Title: XP_020953697.1, DNA-(apurinic or apyrimidinic site) lyase isoform X1 in Sus scrofa

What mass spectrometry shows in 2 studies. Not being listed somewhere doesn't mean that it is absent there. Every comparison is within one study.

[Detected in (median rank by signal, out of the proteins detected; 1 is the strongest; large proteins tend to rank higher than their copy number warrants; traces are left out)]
* skeletal muscle | rank 930 of 1400 (1 study)
* skeletal muscle (upper arm) | rank 990 of 1600 (1 study)
* skeletal muscle (thigh) | rank 1100 of 1700 (1 study)